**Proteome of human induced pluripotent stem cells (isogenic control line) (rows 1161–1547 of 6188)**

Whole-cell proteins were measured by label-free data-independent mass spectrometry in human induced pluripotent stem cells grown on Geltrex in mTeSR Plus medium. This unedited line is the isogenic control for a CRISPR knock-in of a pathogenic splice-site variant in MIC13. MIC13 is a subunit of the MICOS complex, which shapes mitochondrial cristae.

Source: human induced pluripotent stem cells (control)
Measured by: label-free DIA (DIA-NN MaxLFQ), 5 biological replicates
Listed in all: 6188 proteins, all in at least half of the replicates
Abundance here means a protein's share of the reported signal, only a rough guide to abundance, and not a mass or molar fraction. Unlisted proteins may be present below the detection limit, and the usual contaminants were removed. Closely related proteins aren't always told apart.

SPTLC2, Serine palmitoyltransferase 2 [O15270]	160 ppm
CYFIP1, Cytoplasmic FMR1-interacting protein 1 [Q7L576]	160 ppm
RPS10P5, Putative ribosomal protein eS10-like [Q9NQ39]	160 ppm
DDX42, ATP-dependent RNA helicase DDX42 [Q86XP3]	160 ppm
HMGB3, High mobility group protein B3 [O15347]	160 ppm
MRPL13, Large ribosomal subunit protein uL13m [Q9BYD1]	160 ppm
TIMM8A, Mitochondrial import inner membrane translocase subunit Tim8 A [O60220]	160 ppm
PRORP, Mitochondrial ribonuclease P catalytic subunit [O15091]	160 ppm
ETFA, Electron transfer flavoprotein subunit alpha, mitochondrial [P13804]	160 ppm
GNAI3, Guanine nucleotide-binding protein G(i) subunit alpha-3 [P08754]	160 ppm
ACTR1A, Alpha-centractin [P61163]	160 ppm
VDAC3, Non-selective voltage-gated ion channel VDAC3 [Q9Y277]	160 ppm
STT3B, Dolichyl-diphosphooligosaccharide--protein glycosyltransferase subunit STT3B [Q8TCJ2]	160 ppm
ABCE1, ATP-binding cassette sub-family E member 1 [P61221]	160 ppm
PTDSS2, Phosphatidylserine synthase 2 [Q9BVG9]	160 ppm
MRPL17, Large ribosomal subunit protein bL17m [Q9NRX2]	160 ppm
NUP35, Nucleoporin NUP35 [Q8NFH5]	160 ppm
SLC1A5, Neutral amino acid transporter B(0) [Q15758]	160 ppm
MRPS12, Small ribosomal subunit protein uS12m [O15235]	160 ppm
DMAC2, Distal membrane-arm assembly complex protein 2 [Q9NW81]	160 ppm
ALDH9A1, 4-trimethylaminobutyraldehyde dehydrogenase [P49189]	160 ppm
AP2B1, AP-2 complex subunit beta [P63010]	160 ppm
ATP6AP2, Renin receptor [O75787]	160 ppm
GPT2, Alanine aminotransferase 2 [Q8TD30]	160 ppm
NPC2, NPC intracellular cholesterol transporter 2 [P61916]	160 ppm
POU5F1, POU domain, class 5, transcription factor 1 [Q01860]	160 ppm
PPM1G, Protein phosphatase 1G [O15355]	160 ppm
ZNF787, Zinc finger protein 787 [Q6DD87]	160 ppm
DHRS4, Dehydrogenase/reductase SDR family member 4 [Q9BTZ2]	160 ppm
SON, Protein SON [P18583]	160 ppm
UBQLN2, Ubiquilin-2 [Q9UHD9]	160 ppm
GPX8, Probable glutathione peroxidase 8 [Q8TED1]	160 ppm
SUPT5H, Transcription elongation factor SPT5 [O00267]	150 ppm
HMOX1, Heme oxygenase 1 [P09601]	150 ppm
SHPK, Sedoheptulokinase [Q9UHJ6]	150 ppm
CHERP, Calcium homeostasis endoplasmic reticulum protein [Q8IWX8]	150 ppm
KTN1, Kinectin [Q86UP2]	150 ppm
PDCD5, Programmed cell death protein 5 [O14737]	150 ppm
SELENOF, Selenoprotein F [O60613]	150 ppm
HEXB, Beta-hexosaminidase subunit beta [P07686]	150 ppm
BAG6, Large proline-rich protein BAG6 [P46379]	150 ppm
TRIM24, Transcription intermediary factor 1-alpha [O15164]	150 ppm
COPB1, Coatomer subunit beta [P53618]	150 ppm
SURF4, Surfeit locus protein 4 [O15260]	150 ppm
RNF5, E3 ubiquitin-protein ligase RNF5 [Q99942]	150 ppm
MRPL43, Large ribosomal subunit protein mL43 [Q8N983]	150 ppm
HTATSF1, 17S U2 SnRNP complex component HTATSF1 [O43719]	150 ppm
SUGT1, Protein SGT1 homolog [Q9Y2Z0]	150 ppm
HACL1, 2-hydroxyacyl-CoA lyase 1 [Q9UJ83]	150 ppm
STX7, Syntaxin-7 [O15400]	150 ppm
NOP9, Nucleolar protein 9 [Q86U38]	150 ppm
UBE2D3, Ubiquitin-conjugating enzyme E2 D3 [P61077]	150 ppm
EMC8, ER membrane protein complex subunit 8 [O43402]	150 ppm
TPD52L2, Tumor protein D54 [O43399]	150 ppm
ACP1, Low molecular weight phosphotyrosine protein phosphatase [P24666]	150 ppm
HSPB1, Heat shock protein beta-1 [P04792]	150 ppm
MCU, Calcium uniporter protein, mitochondrial [Q8NE86]	150 ppm
ATAD3B, ATPase family AAA domain-containing protein 3B [Q5T9A4]	150 ppm
SFRP2, Secreted frizzled-related protein 2 [Q96HF1]	150 ppm
ATXN2L, Ataxin-2-like protein [Q8WWM7]	150 ppm
CCDC6, Coiled-coil domain-containing protein 6 [Q16204]	150 ppm
EIF4G2, Eukaryotic translation initiation factor 4 gamma 2 [P78344]	150 ppm
SV2A, Synaptic vesicle glycoprotein 2A [Q7L0J3]	150 ppm
EMC7, Endoplasmic reticulum membrane protein complex subunit 7 [Q9NPA0]	150 ppm
EDC4, Enhancer of mRNA-decapping protein 4 [Q6P2E9]	150 ppm
EIF5, Eukaryotic translation initiation factor 5 [P55010]	150 ppm
RRAS2, Ras-related protein R-Ras2 [P62070]	150 ppm
DKC1, H/ACA ribonucleoprotein complex subunit DKC1 [O60832]	150 ppm
PFN2, Profilin-2 [P35080]	150 ppm
DSTN, Destrin [P60981]	150 ppm
SPINT2, Kunitz-type protease inhibitor 2 [O43291]	150 ppm
NCKAP1, Nck-associated protein 1 [Q9Y2A7]	150 ppm
MTX1, Metaxin-1 [Q13505]	150 ppm
LRP1, Prolow-density lipoprotein receptor-related protein 1 [Q07954]	150 ppm
IDI1, Isopentenyl-diphosphate Delta-isomerase 1 [Q13907]	150 ppm
TMEM11, Transmembrane protein 11, mitochondrial [P17152]	150 ppm
USP10, Ubiquitin carboxyl-terminal hydrolase 10 [Q14694]	150 ppm
MTA2, Metastasis-associated protein MTA2 [O94776]	150 ppm
PLCB3, 1-phosphatidylinositol 4,5-bisphosphate phosphodiesterase beta-3 [Q01970]	150 ppm
API5, Apoptosis inhibitor 5 [Q9BZZ5]	150 ppm
TIMM8B, Mitochondrial import inner membrane translocase subunit Tim8 B [Q9Y5J9]	150 ppm
USP7, Ubiquitin carboxyl-terminal hydrolase 7 [Q93009]	150 ppm
LPCAT1, Lysophosphatidylcholine acyltransferase 1 [Q8NF37]	150 ppm
SMC1A, Structural maintenance of chromosomes protein 1A [Q14683]	150 ppm
BYSL, Bystin [Q13895]	150 ppm
GOLGB1, Golgin subfamily B member 1 [Q14789]	150 ppm
POLR2B, DNA-directed RNA polymerase II subunit RPB2 [P30876]	150 ppm
BASP1, Brain acid soluble protein 1 [P80723]	150 ppm
OXCT1, Succinyl-CoA:3-ketoacid coenzyme A transferase 1, mitochondrial [P55809]	150 ppm
VRTN, Vertnin [Q9H8Y1]	150 ppm
EIF4E, Eukaryotic translation initiation factor 4E [P06730]	150 ppm
MRS2, Magnesium transporter MRS2 homolog, mitochondrial [Q9HD23]	150 ppm
GDF3, Growth/differentiation factor 3 [Q9NR23]	150 ppm
ARCN1, Coatomer subunit delta [P48444]	150 ppm
CRIPTO, Protein Cripto [P13385]	150 ppm
ICMT, Protein-S-isoprenylcysteine O-methyltransferase [O60725]	150 ppm
DNAJC11, DnaJ homolog subfamily C member 11 [Q9NVH1]	150 ppm
SDHB, Succinate dehydrogenase [ubiquinone] iron-sulfur subunit, mitochondrial [P21912]	150 ppm
ARL8B, ADP-ribosylation factor-like protein 8B [Q9NVJ2]	150 ppm
POLR2H, DNA-directed RNA polymerases I, II, and III subunit RPABC3 [P52434]	150 ppm
SF3B5, Splicing factor 3B subunit 5 [Q9BWJ5]	150 ppm
CENPV, Centromere protein V [Q7Z7K6]	150 ppm
CD46, Membrane cofactor protein [P15529]	150 ppm
HM13, Signal peptide peptidase [Q8TCT9]	150 ppm
PPAT, Amidophosphoribosyltransferase [Q06203]	150 ppm
ACTR3, Actin-related protein 3 [P61158]	150 ppm
CAPN1, Calpain-1 catalytic subunit [P07384]	140 ppm
SOD1, Superoxide dismutase [Cu-Zn] [P00441]	140 ppm
DNAJB6, DnaJ homolog subfamily B member 6 [O75190]	140 ppm
FUBP3, Far upstream element-binding protein 3 [Q96I24]	140 ppm
KPNA4, Importin subunit alpha-3 [O00629]	140 ppm
DYNLRB1, Dynein light chain roadblock-type 1 [Q9NP97]	140 ppm
ACOT13, Acyl-coenzyme A thioesterase 13 [Q9NPJ3]	140 ppm
YTHDF3, YTH domain-containing family protein 3 [Q7Z739]	140 ppm
EEF1E1, Eukaryotic translation elongation factor 1 epsilon-1 [O43324]	140 ppm
COPZ1, Coatomer subunit zeta-1 [P61923]	140 ppm
TPBG, Trophoblast glycoprotein [Q13641]	140 ppm
SUB1, Activated RNA polymerase II transcriptional coactivator p15 [P53999]	140 ppm
SCAMP2, Secretory carrier-associated membrane protein 2 [O15127]	140 ppm
GPS1, COP9 signalosome complex subunit 1 [Q13098]	140 ppm
USP9X, Ubiquitin carboxyl-terminal hydrolase 9X [Q93008]	140 ppm
SYNJ2BP, Synaptojanin-2-binding protein [P57105]	140 ppm
LUC7L, Putative RNA-binding protein Luc7-like 1 [Q9NQ29]	140 ppm
MRPL41, Large ribosomal subunit protein mL41 [Q8IXM3]	140 ppm
TJP2, Tight junction protein 2 [Q9UDY2]	140 ppm
AKR1B1, Aldo-keto reductase family 1 member B1 [P15121]	140 ppm
ACACA, Acetyl-CoA carboxylase 1 [Q13085]	140 ppm
LAMTOR1, Ragulator complex protein LAMTOR1 [Q6IAA8]	140 ppm
QKI, KH domain-containing RNA-binding protein QKI [Q96PU8]	140 ppm
C1QBP, Complement component 1 Q subcomponent-binding protein, mitochondrial [Q07021]	140 ppm
MAGOH/MAGOHB, Protein mago nashi homolog [P61326]	140 ppm
TUBB6, Tubulin beta-6 chain [Q9BUF5]	140 ppm
AGPAT1, 1-acyl-sn-glycerol-3-phosphate acyltransferase alpha [Q99943]	140 ppm
ZMYM2, Zinc finger MYM-type protein 2 [Q9UBW7]	140 ppm
STX4, Syntaxin-4 [Q12846]	140 ppm
ZFPL1, Zinc finger protein-like 1 [O95159]	140 ppm
PPA1, Inorganic pyrophosphatase [Q15181]	140 ppm
KDM1A, Lysine-specific histone demethylase 1A [O60341]	140 ppm
RBPMS, RNA-binding protein with multiple splicing [Q93062]	140 ppm
ALDH1B1, Aldehyde dehydrogenase X, mitochondrial [P30837]	140 ppm
ECI2, Enoyl-CoA delta isomerase 2 [O75521]	140 ppm
PDPR, Pyruvate dehydrogenase phosphatase regulatory subunit, mitochondrial [Q8NCN5]	140 ppm
CKS2, Cyclin-dependent kinases regulatory subunit 2 [P33552]	140 ppm
RNF185, E3 ubiquitin-protein ligase RNF185 [Q96GF1]	140 ppm
MRPL49, Large ribosomal subunit protein mL49 [Q13405]	140 ppm
MYOF, Myoferlin [Q9NZM1]	140 ppm, detected in 4 of 5
CYCS, Cytochrome c [P99999]	140 ppm
ARG2, Arginase-2, mitochondrial [P78540]	140 ppm
MGME1, Mitochondrial genome maintenance exonuclease 1 [Q9BQP7]	140 ppm
RRM1, Ribonucleoside-diphosphate reductase large subunit [P23921]	140 ppm
CTSL, Procathepsin L [P07711]	140 ppm
PSMD10, 26S proteasome non-ATPase regulatory subunit 10 [O75832]	140 ppm
LSM14A, Protein LSM14 homolog A [Q8ND56]	140 ppm
PDLIM5, PDZ and LIM domain protein 5 [Q96HC4]	140 ppm
USP5, Ubiquitin carboxyl-terminal hydrolase 5 [P45974]	140 ppm
ZC3HAV1, Zinc finger CCCH-type antiviral protein 1 [Q7Z2W4]	140 ppm
PRPF40A, Pre-mRNA-processing factor 40 homolog A [O75400]	140 ppm
SGTA, Small glutamine-rich tetratricopeptide repeat-containing protein alpha [O43765]	140 ppm
MAP4, Microtubule-associated protein 4 [P27816]	140 ppm
USP39, Ubiquitin carboxyl-terminal hydrolase 39 [Q53GS9]	140 ppm
RAB35, Ras-related protein Rab-35 [Q15286]	140 ppm
EMC2, ER membrane protein complex subunit 2 [Q15006]	140 ppm
CDC5L, Cell division cycle 5-like protein [Q99459]	140 ppm
MAIP1, m-AAA protease-interacting protein 1, mitochondrial [Q8WWC4]	140 ppm
PRR14L, Protein PRR14L [Q5THK1]	140 ppm, detected in 4 of 5
ARF4, ADP-ribosylation factor 4 [P18085]	140 ppm
CASK, Peripheral plasma membrane protein CASK [O14936]	140 ppm
ADPGK, ADP-dependent glucokinase [Q9BRR6]	140 ppm
ARPC2, Actin-related protein 2/3 complex subunit 2 [O15144]	140 ppm
IDH3G, Isocitrate dehydrogenase [NAD] subunit gamma, mitochondrial [P51553]	140 ppm
BCCIP, BRCA2 and CDKN1A-interacting protein [Q9P287]	140 ppm
SPCS3, Signal peptidase complex subunit 3 [P61009]	140 ppm
PRPF6, Pre-mRNA-processing factor 6 [O94906]	140 ppm
NUP160, Nuclear pore complex protein Nup160 [Q12769]	140 ppm
FAHD2A, Oxaloacetate tautomerase FAHD2A, mitochondrial [Q96GK7]	140 ppm
NOM1, Nucleolar MIF4G domain-containing protein 1 [Q5C9Z4]	140 ppm
DHX30, ATP-dependent RNA helicase DHX30 [Q7L2E3]	140 ppm
MRPS2, Small ribosomal subunit protein uS2m [Q9Y399]	140 ppm
IGFBP2, Insulin-like growth factor-binding protein 2 [P18065]	140 ppm
EPB41, Protein 4.1 [P11171]	140 ppm
UGDH, UDP-glucose 6-dehydrogenase [O60701]	140 ppm
RAP2B, Ras-related protein Rap-2b [P61225]	140 ppm
PSMD8, 26S proteasome non-ATPase regulatory subunit 8 [P48556]	140 ppm
SRSF11, Serine/arginine-rich splicing factor 11 [Q05519]	130 ppm
HAT1, Histone acetyltransferase type B catalytic subunit [O14929]	130 ppm
CELF1, CUGBP Elav-like family member 1 [Q92879]	130 ppm
PRKAR2A, cAMP-dependent protein kinase type II-alpha regulatory subunit [P13861]	130 ppm
EDIL3, EGF-like repeat and discoidin I-like domain-containing protein 3 [O43854]	130 ppm
M6PR, Cation-dependent mannose-6-phosphate receptor [P20645]	130 ppm
METTL17, Ribosome assembly protein METTL17, mitochondrial [Q9H7H0]	130 ppm
TMED1, Transmembrane emp24 domain-containing protein 1 [Q13445]	130 ppm
NSUN5, 28S rRNA (cytosine-C(5))-methyltransferase [Q96P11]	130 ppm
ACTL6A, Actin-like protein 6A [O96019]	130 ppm
MTA1, Metastasis-associated protein MTA1 [Q13330]	130 ppm
SAE1, SUMO-activating enzyme subunit 1 [Q9UBE0]	130 ppm
YES1, Tyrosine-protein kinase Yes [P07947]	130 ppm
MAPK1, Mitogen-activated protein kinase 1 [P28482]	130 ppm
CAPZA2, F-actin-capping protein subunit alpha-2 [P47755]	130 ppm
PRKCI, Protein kinase C iota type [P41743]	130 ppm
SYNCRIP, Heterogeneous nuclear ribonucleoprotein Q [O60506]	130 ppm
COX6A1, Cytochrome c oxidase subunit 6A1, mitochondrial [P12074]	130 ppm
TBC1D15, TBC1 domain family member 15 [Q8TC07]	130 ppm
RBM39, RNA-binding protein 39 [Q14498]	130 ppm
HYPK, Huntingtin-interacting protein K [Q9NX55]	130 ppm
UBE2O, (E3-independent) E2 ubiquitin-conjugating enzyme [Q9C0C9]	130 ppm
NDUFS5, NADH dehydrogenase [ubiquinone] iron-sulfur protein 5 [O43920]	130 ppm
REEP5, Receptor expression-enhancing protein 5 [Q00765]	130 ppm
POLR1A, DNA-directed RNA polymerase I subunit RPA1 [O95602]	130 ppm
SGPL1, Sphingosine-1-phosphate lyase 1 [O95470]	130 ppm
ATPAF1, ATP synthase mitochondrial F1 complex assembly factor 1 [Q5TC12]	130 ppm
ACAT1, Acetyl-CoA acetyltransferase, mitochondrial [P24752]	130 ppm
HCCS, Holocytochrome c-type synthase [P53701]	130 ppm
MRPL46, Large ribosomal subunit protein mL46 [Q9H2W6]	130 ppm
NSF, Vesicle-fusing ATPase [P46459]	130 ppm
EXOSC8, Exosome complex component RRP43 [Q96B26]	130 ppm
RHOG, Rho-related GTP-binding protein RhoG [P84095]	130 ppm
STRN4, Striatin-4 [Q9NRL3]	130 ppm
RBBP4, Histone-binding protein RBBP4 [Q09028]	130 ppm
PIMREG, Protein PIMREG [Q9BSJ6]	130 ppm
VTI1B, Vesicle transport through interaction with t-SNAREs homolog 1B [Q9UEU0]	130 ppm
FUS, RNA-binding protein FUS [P35637]	130 ppm
SARS2, Serine--tRNA ligase, mitochondrial [Q9NP81]	130 ppm
SCFD1, Sec1 family domain-containing protein 1 [Q8WVM8]	130 ppm
UBXN4, UBX domain-containing protein 4 [Q92575]	130 ppm
NUCB2, Nucleobindin-2 [P80303]	130 ppm
SMS, Spermine synthase [P52788]	130 ppm
NUP43, Nucleoporin Nup43 [Q8NFH3]	130 ppm
PSME2, Proteasome activator complex subunit 2 [Q9UL46]	130 ppm
DECR1, 2,4-dienoyl-CoA reductase [(3E)-enoyl-CoA-producing], mitochondrial [Q16698]	130 ppm
FZD7, Frizzled-7 [O75084]	130 ppm
POLR2A, DNA-directed RNA polymerase II subunit RPB1 [P24928]	130 ppm
POLR2F, DNA-directed RNA polymerases I, II, and III subunit RPABC2 [P61218]	130 ppm, detected in 3 of 5
DTYMK, Thymidylate kinase [P23919]	130 ppm
ITGAV, Integrin alpha-V [P06756]	130 ppm
DIABLO, Diablo IAP-binding mitochondrial protein [Q9NR28]	130 ppm
MAGED2, Melanoma-associated antigen D2 [Q9UNF1]	130 ppm
PPP2R5E, Serine/threonine-protein phosphatase 2A 56 kDa regulatory subunit epsilon isoform [Q16537]	130 ppm
GTF3C5, General transcription factor 3C polypeptide 5 [Q9Y5Q8]	130 ppm
CPSF2, Cleavage and polyadenylation specificity factor subunit 2 [Q9P2I0]	130 ppm
CKAP5, Cytoskeleton-associated protein 5 [Q14008]	130 ppm
FDPS, Farnesyl pyrophosphate synthase [P14324]	130 ppm
CAPN5, Calpain-5 [O15484]	130 ppm
MMP14, Matrix metalloproteinase-14 [P50281]	130 ppm
WARS1, Tryptophan--tRNA ligase, cytoplasmic [P23381]	130 ppm
CTCF, Transcriptional repressor CTCF [P49711]	130 ppm
SLC38A2, Sodium-coupled neutral amino acid symporter 2 [Q96QD8]	130 ppm
NDUFAF3, NADH dehydrogenase [ubiquinone] 1 alpha subcomplex assembly factor 3 [Q9BU61]	130 ppm
FASTKD5, FAST kinase domain-containing protein 5, mitochondrial [Q7L8L6]	130 ppm
NDUFA8, NADH dehydrogenase [ubiquinone] 1 alpha subcomplex subunit 8 [P51970]	130 ppm
STXBP2, Syntaxin-binding protein 2 [Q15833]	130 ppm
GPD2, Glycerol-3-phosphate dehydrogenase, mitochondrial [P43304]	130 ppm
MRPL47, Large ribosomal subunit protein uL29m [Q9HD33]	130 ppm
PAFAH1B1, Platelet-activating factor acetylhydrolase IB subunit beta [P43034]	130 ppm
CTNNBL1, Beta-catenin-like protein 1 [Q8WYA6]	130 ppm
PGM1, Phosphoglucomutase-1 [P36871]	130 ppm
VMA12, Vacuolar ATPase assembly protein VMA12 [Q8N511]	130 ppm
DRG1, Developmentally-regulated GTP-binding protein 1 [Q9Y295]	130 ppm
MGST3, Glutathione S-transferase 3, mitochondrial [O14880]	130 ppm
GSTO1, Glutathione S-transferase omega-1 [P78417]	130 ppm
SEC31A, Protein transport protein Sec31A [O94979]	130 ppm
BLMH, Bleomycin hydrolase [Q13867]	130 ppm
THOC6, THO complex subunit 6 [Q86W42]	130 ppm
COPS6, COP9 signalosome complex subunit 6 [Q7L5N1]	130 ppm
APEH, Acylamino-acid-releasing enzyme [P13798]	130 ppm
MRPL44, Large ribosomal subunit protein mL44 [Q9H9J2]	130 ppm
PYM1, Partner of Y14 and mago [Q9BRP8]	130 ppm
ACTN4, Alpha-actinin-4 [O43707]	130 ppm
LUZP1, Leucine zipper protein 1 [Q86V48]	130 ppm
PAIP1, Polyadenylate-binding protein-interacting protein 1 [Q9H074]	130 ppm
DPP3, Dipeptidyl peptidase 3 [Q9NY33]	130 ppm
DAZAP1, DAZ-associated protein 1 [Q96EP5]	130 ppm
GNA13, Guanine nucleotide-binding protein subunit alpha-13 [Q14344]	130 ppm
DPY19L3, Protein C-mannosyl-transferase DPY19L3 [Q6ZPD9]	130 ppm
AFDN, Afadin [P55196]	130 ppm
FAR1, Fatty acyl-CoA reductase 1 [Q8WVX9]	130 ppm
PRPF3, U4/U6 small nuclear ribonucleoprotein Prp3 [O43395]	130 ppm
LSM6, U6 snRNA-associated Sm-like protein LSm6 [P62312]	130 ppm
RCOR2, REST corepressor 2 [Q8IZ40]	120 ppm
LIN7C, Protein lin-7 homolog C [Q9NUP9]	120 ppm
PGRMC2, Membrane-associated progesterone receptor component 2 [O15173]	120 ppm
RAB11FIP5, Rab11 family-interacting protein 5 [Q9BXF6]	120 ppm
MRPL57, Large ribosomal subunit protein mL63 [Q9BQC6]	120 ppm
BRK1, Protein BRICK1 [Q8WUW1]	120 ppm
MRPL16, Large ribosomal subunit protein uL16m [Q9NX20]	120 ppm
G6PD, Glucose-6-phosphate 1-dehydrogenase [P11413]	120 ppm
TSN, Translin [Q15631]	120 ppm
HPDL, 4-hydroxyphenylpyruvate dioxygenase-like protein [Q96IR7]	120 ppm
EML4, Echinoderm microtubule-associated protein-like 4 [Q9HC35]	120 ppm
MRPS7, Small ribosomal subunit protein uS7m [Q9Y2R9]	120 ppm
PDCD11, Protein RRP5 homolog [Q14690]	120 ppm
DAXX, Death domain-associated protein 6 [Q9UER7]	120 ppm
HNRNPDL, Heterogeneous nuclear ribonucleoprotein D-like [O14979]	120 ppm
GLYR1, Cytokine-like nuclear factor N-PAC [Q49A26]	120 ppm
SUCLG2, Succinate--CoA ligase [GDP-forming] subunit beta, mitochondrial [Q96I99]	120 ppm
SDF4, 45 kDa calcium-binding protein [Q9BRK5]	120 ppm
MYDGF, Myeloid-derived growth factor [Q969H8]	120 ppm
ACOT9, Acyl-coenzyme A thioesterase 9, mitochondrial [Q9Y305]	120 ppm
TMCO1, Calcium load-activated calcium channel [Q9UM00]	120 ppm
PLOD3, Multifunctional procollagen lysine hydroxylase and glycosyltransferase LH3 [O60568]	120 ppm
MCMBP, Mini-chromosome maintenance complex-binding protein [Q9BTE3]	120 ppm
TST, Thiosulfate sulfurtransferase [Q16762]	120 ppm
SRI, Sorcin [P30626]	120 ppm
TMEM43, Transmembrane protein 43 [Q9BTV4]	120 ppm
PROM1, Prominin-1 [O43490]	120 ppm
NOL9, Polynucleotide 5'-hydroxyl-kinase NOL9 [Q5SY16]	120 ppm
NOP56, Nucleolar protein 56 [O00567]	120 ppm
TFB1M, Dimethyladenosine transferase 1, mitochondrial [Q8WVM0]	120 ppm
PARD6B, Partitioning defective 6 homolog beta [Q9BYG5]	120 ppm
TOP1, DNA topoisomerase 1 [P11387]	120 ppm
FASTKD2, FAST kinase domain-containing protein 2, mitochondrial [Q9NYY8]	120 ppm
SF3A2, Splicing factor 3A subunit 2 [Q15428]	120 ppm
RABAC1, Prenylated Rab acceptor protein 1 [Q9UI14]	120 ppm
BRD4, Bromodomain-containing protein 4 [O60885]	120 ppm
TEX10, Testis-expressed protein 10 [Q9NXF1]	120 ppm
TSPAN6, Tetraspanin-6 [O43657]	120 ppm
PCM1, Pericentriolar material 1 protein [Q15154]	120 ppm
PSME1, Proteasome activator complex subunit 1 [Q06323]	120 ppm
SMU1, WD40 repeat-containing protein SMU1 [Q2TAY7]	120 ppm
POLR1E, DNA-directed RNA polymerase I subunit RPA49 [Q9GZS1]	120 ppm
IARS2, Isoleucine--tRNA ligase, mitochondrial [Q9NSE4]	120 ppm
NSUN2, RNA cytosine C(5)-methyltransferase NSUN2 [Q08J23]	120 ppm
ARL1, ADP-ribosylation factor-like protein 1 [P40616]	120 ppm
FKBP11, Peptidyl-prolyl cis-trans isomerase FKBP11 [Q9NYL4]	120 ppm
DIDO1, Death-inducer obliterator 1 [Q9BTC0]	120 ppm
POLR1C, DNA-directed RNA polymerases I and III subunit RPAC1 [O15160]	120 ppm
OLA1, Obg-like ATPase 1 [Q9NTK5]	120 ppm
SLC7A1, High affinity cationic amino acid transporter 1 [P30825]	120 ppm
TRIP6, Thyroid receptor-interacting protein 6 [Q15654]	120 ppm
ZNF101, Zinc finger protein 101 [Q8IZC7]	120 ppm
SMC3, Structural maintenance of chromosomes protein 3 [Q9UQE7]	120 ppm
NUDT9, ADP-ribose pyrophosphatase, mitochondrial [Q9BW91]	120 ppm
TCERG1, Transcription elongation regulator 1 [O14776]	120 ppm
PLAA, Phospholipase A-2-activating protein [Q9Y263]	120 ppm
TWF2, Twinfilin-2 [Q6IBS0]	120 ppm
COL22A1, Collagen alpha-1(XXII) chain [Q8NFW1]	120 ppm, detected in 3 of 5
MYG1, MYG1 exonuclease [Q9HB07]	120 ppm
NDUFAF4, NADH dehydrogenase [ubiquinone] 1 alpha subcomplex assembly factor 4 [Q9P032]	120 ppm
SUOX, Sulfite oxidase, mitochondrial [P51687]	120 ppm
ARRB1, Beta-arrestin-1 [P49407]	120 ppm
MRPL27, Large ribosomal subunit protein bL27m [Q9P0M9]	120 ppm
PSMB7, Proteasome subunit beta type-7 [Q99436]	120 ppm
MRPL24, Large ribosomal subunit protein uL24m [Q96A35]	120 ppm
RHOT2, Mitochondrial Rho GTPase 2 [Q8IXI1]	120 ppm
VTI1A, Vesicle transport through interaction with t-SNAREs homolog 1A [Q96AJ9]	120 ppm
CNOT1, CCR4-NOT transcription complex subunit 1 [A5YKK6]	120 ppm
ITGA6, Integrin alpha-6 [P23229]	120 ppm
VPS29, Vacuolar protein sorting-associated protein 29 [Q9UBQ0]	120 ppm
ANP32B, Acidic leucine-rich nuclear phosphoprotein 32 family member B [Q92688]	120 ppm
GEMIN5, Gem-associated protein 5 [Q8TEQ6]	120 ppm
SNX12, Sorting nexin-12 [Q9UMY4]	120 ppm
DNAJC8, DnaJ homolog subfamily C member 8 [O75937]	120 ppm
PACSIN2, Protein kinase C and casein kinase substrate in neurons protein 2 [Q9UNF0]	120 ppm
AARS1, Alanine--tRNA ligase, cytoplasmic [P49588]	120 ppm
PIN4, Peptidyl-prolyl cis-trans isomerase NIMA-interacting 4 [Q9Y237]	120 ppm
ENPP1, Ectonucleotide pyrophosphatase/phosphodiesterase family member 1 [P22413]	120 ppm
PLEKHA5, Pleckstrin homology domain-containing family A member 5 [Q9HAU0]	120 ppm
MRPL20, Large ribosomal subunit protein bL20m [Q9BYC9]	120 ppm
ROCK1, Rho-associated protein kinase 1 [Q13464]	120 ppm
ELAC2, Zinc phosphodiesterase ELAC protein 2 [Q9BQ52]	120 ppm
SRM, Spermidine synthase [P19623]	120 ppm
NARS2, Asparaginyl-tRNA synthetase [Q96I59]	120 ppm
RBM8A, RNA-binding protein 8A [Q9Y5S9]	120 ppm
MAP2K1, Dual specificity mitogen-activated protein kinase kinase 1 [Q02750]	120 ppm
YBX3, Y-box-binding protein 3 [P16989]	120 ppm
ADNP, Activity-dependent neuroprotector homeobox protein [Q9H2P0]	120 ppm
POMK, Protein O-mannose kinase [Q9H5K3]	120 ppm
CPT2, Carnitine O-palmitoyltransferase 2, mitochondrial [P23786]	120 ppm
DAP3, Small ribosomal subunit protein mS29 [P51398]	120 ppm
CHMP4B, Charged multivesicular body protein 4b [Q9H444]	120 ppm
SALL3, Sal-like protein 3 [Q9BXA9]	120 ppm
SNRNP40, U5 small nuclear ribonucleoprotein 40 kDa protein [Q96DI7]	120 ppm
UBE2L3, Ubiquitin-conjugating enzyme E2 L3 [P68036]	120 ppm
DDAH1, N(G),N(G)-dimethylarginine dimethylaminohydrolase 1 [O94760]	120 ppm
QDPR, Dihydropteridine reductase [P09417]	120 ppm
NFXL1, NF-X1-type zinc finger protein NFXL1 [Q6ZNB6]	120 ppm
EPB41L3, Band 4.1-like protein 3 [Q9Y2J2]	120 ppm
UBE2K, Ubiquitin-conjugating enzyme E2 K [P61086]	120 ppm
BOLA2, BolA-like protein 2 [Q9H3K6]	120 ppm
MRPS17, Small ribosomal subunit protein uS17m [Q9Y2R5]	120 ppm
DNAJC3, DnaJ homolog subfamily C member 3 [Q13217]	120 ppm
SRPRA, Signal recognition particle receptor subunit alpha [P08240]	120 ppm
LAMTOR3, Ragulator complex protein LAMTOR3 [Q9UHA4]	120 ppm
HERC2, E3 ubiquitin-protein ligase HERC2 [O95714]	120 ppm
REXO2, Oligoribonuclease, mitochondrial [Q9Y3B8]	120 ppm
GCSH, Glycine cleavage system H protein, mitochondrial [P23434]	120 ppm
STAU1, Double-stranded RNA-binding protein Staufen homolog 1 [O95793]	120 ppm
HDGF, Hepatoma-derived growth factor [P51858]	120 ppm